== Clostridioides difficile dtd D-aminoacyl-tRNA deacylase [Q183H9] ==

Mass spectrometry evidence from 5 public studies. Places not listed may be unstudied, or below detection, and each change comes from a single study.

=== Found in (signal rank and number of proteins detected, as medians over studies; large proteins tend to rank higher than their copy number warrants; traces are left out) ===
* cultured cells  rank 320 of 1600 (3 studies, 280 to 890)
* cultured cells (Clostridioides difficile with Agathobacter rectalis)  rank 660 of 1700 (1 study)

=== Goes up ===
* co-culture with Bifidobacterium longum (separated by transwell membrane, 10 h) vs monoculture [Clostridioides difficile ATCC 9689 cells grown in RCM medium in a transwell bottom chamber]: 1.7x (n=4)

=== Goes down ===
* spores vs vegetative cells [spores of Clostridioides difficile 630 vs vegetative cells of Clostridioides difficile 630 grown in culture]: 1.8x (n=3)